Title: Akap7 (A-kinase anchor protein 7 isoform gamma), Mus musculus

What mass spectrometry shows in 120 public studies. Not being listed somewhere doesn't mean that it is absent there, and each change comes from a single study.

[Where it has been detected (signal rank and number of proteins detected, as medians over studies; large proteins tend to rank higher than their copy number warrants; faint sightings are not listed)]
* cultured hippocampal neurons [rank 930 of 4400 (1 study)]
* saliva [rank 890 of 2200 (1 study)]
* thalamus [rank 2100 of 8800 (1 study)]
* motor cortex [rank 1100 of 2100 (1 study)]
* cerebral cortex [rank 1900 of 6300 (11 studies, middle half 1500 to 2900)]
* brain [rank 2000 of 6000 (27 studies, middle half 1600 to 2800)]
* striatum [rank 2100 of 6500 (5 studies, 1400 to 3300)]
* hypothalamus [rank 2200 of 6300 (7 studies, 1000 to 2700)]
* cortex [rank 2100 of 5400 (2 studies, 1700 to 2500)]
* cortico-hippocampal neurons [rank 1800 of 3800 (1 study)]
* cerebellum [rank 2300 of 6300 (4 studies, 1500 to 3500)]
* nucleus accumbens [rank 1300 of 1900 (1 study)]
* astrocytes [rank 2500 of 6200 (1 study)]
* heart left ventricle [rank 2300 of 5100 (1 study)]
* hippocampus [rank 2300 of 5100 (22 studies, middle half 1700 to 3000)]
* small intestine [rank 2800 of 6900 (1 study)]
* cortical neurons [rank 2500 of 5400 (4 studies, 840 to 3200)]
* prefrontal cortex [rank 2700 of 6200 (3 studies, 1400 to 2900)]
* intestine [rank 3100 of 7600 (3 studies, 2400 to 3300)]
* hippocampal neurons [rank 3200 of 8000 (1 study)]
* mixed forebrain culture [rank 2100 of 3300 (1 study)]
* colon epithelium (Mus musculus with Citrobacter rodentium) [rank 3000 of 6300 (1 study)]
* ventral tegmental area [rank 2200 of 3200 (1 study)]
* corpus callosum [rank 2700 of 4500 (1 study)]
* jejunum [rank 3800 of 7600 (2 studies, 3500 to 4000)]
* large intestine [rank 3800 of 7300 (1 study)]
* forebrain [rank 4000 of 7600 (1 study)]
* cardiomyocytes [rank 3700 of 5800 (2 studies, 3600 to 3700)]
* colon epithelial cells [rank 3700 of 5800 (2 studies, 3000 to 4300)]
* colon [rank 4600 of 8800 (1 study)]
* peritoneal macrophages [rank 4100 of 6800 (1 study)]
* glomerulus [rank 4300 of 7200 (2 studies, 3300 to 5300)]
* kidney [rank 5200 of 11000 (1 study)]
* subcutaneous white adipose tissue [rank 4000 of 6100 (1 study)]
* thoracic aorta [rank 4600 of 7900 (1 study)]
* stomach [rank 4400 of 7100 (1 study)]
* gonadal adipose tissue [rank 4300 of 6400 (1 study)]
* lung [rank 4500 of 7000 (3 studies, 4400 to 4700)]
* ileum [rank 4200 of 6100 (1 study)]
* liver [rank 5600 of 11000 (1 study)]
* spleen [rank 4500 of 6600 (1 study)]
* ovary [rank 5000 of 7900 (1 study)]
* primary neurons [rank 5700 of 9200 (1 study)]
* visceral adipose tissue [rank 5600 of 8700 (1 study)]
* spinal cord macrophages [rank 5500 of 8400 (1 study)]
* subcutaneous adipose tissue [rank 5600 of 8700 (1 study)]
* brown adipose tissue [rank 5400 of 7900 (1 study)]
* testis [rank 6000 of 9600 (2 studies, 5600 to 6300)]

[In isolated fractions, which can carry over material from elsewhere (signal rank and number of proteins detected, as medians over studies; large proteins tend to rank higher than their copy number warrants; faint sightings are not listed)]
* striatum, synaptic membranes [rank 250 of 2400 (1 study)]
* inferior colliculus, synaptosome-enriched P2 fraction [rank 490 of 4700 (1 study)]
* cortical neuron neurites, neurites [rank 770 of 4500 (1 study)]
* brain, extracellular vesicles [rank 880 of 3700 (1 study)]
* cortical neuron soma, soma [rank 1400 of 5800 (1 study)]
* striatum, synaptosomes [rank 1700 of 7800 (1 study)]
* cerebral cortex, synaptoneurosomes [rank 2100 of 8600 (1 study)]

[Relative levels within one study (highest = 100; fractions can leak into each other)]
* cerebral cortex 100, cerebellum 46, hippocampus 41
* brain 100, kidney 24, liver 19
* brain 100, large intestine 34, subcutaneous white adipose tissue 31, small intestine 30, down to liver 25
* dorsal spinal cord 100

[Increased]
* 50 nM rapamycin (40 h) vs DMSO in Elp3 knockout cells — mouse EPP2 pancreatic cancer cells with doxycycline-induced Cas9 — 2-fold (n=5)

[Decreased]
* wild-type C. rodentium-attached cells (6 dpi) vs uninfected — EpCAM+ colonic epithelial cells sorted from distal colon of C57BL/6 mice — 1.7-fold (n=3)
* CRM12 C. rodentium-attached cells (6 dpi) vs uninfected — EpCAM+ colonic epithelial cells sorted from distal colon of C57BL/6 mice — 1.6-fold (n=3)
* C. rodentium-attached vs non-attached cells, CRM12 infection at 6 dpi — EpCAM+ colonic epithelial cells sorted from distal colon of C57BL/6 mice — 1.4-fold (n=3)
* glutamatergic neuron-specific Fbxo7 knockout vs wild type — synaptic membrane fraction from striatum of mice — 1.7-fold (n=3)

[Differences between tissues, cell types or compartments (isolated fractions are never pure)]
* brain capillary fraction vs whole brain lysate — Mus musculus — 4.5-fold lower (n=4)
* cerebellum vs hippocampus, males — Mus musculus synaptic membranes — 3.3-fold lower (n=4)
* dorsal spinal cord vs dorsal root ganglia — Mus musculus — quantified only in Spinal cord (n=6)
* hippocampus vs cerebral cortex — Mus musculus — 1.6-fold lower (n=16)
* kidney vs brain — Mus musculus — 29-fold lower (n=2)
* kidney vs brain — Mus musculus — 4.3-fold lower (n=2)
* liver vs brain — Mus musculus — 5.4-fold lower (n=2)
* lung vs liver, ZT7 — Mus musculus nuclear extract — quantified only in Lung ZT7 (n=3)
* lung vs liver, ZT10 — Mus musculus nuclear extract — 2.7-fold higher (n=3)

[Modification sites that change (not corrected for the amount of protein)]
* S14 phosphorylation (Q7TN79): dexamethasone vs untreated, both insulin-stimulated — mouse 3T3-L1 adipocytes differentiated in culture — 1.5-fold lower (n=4)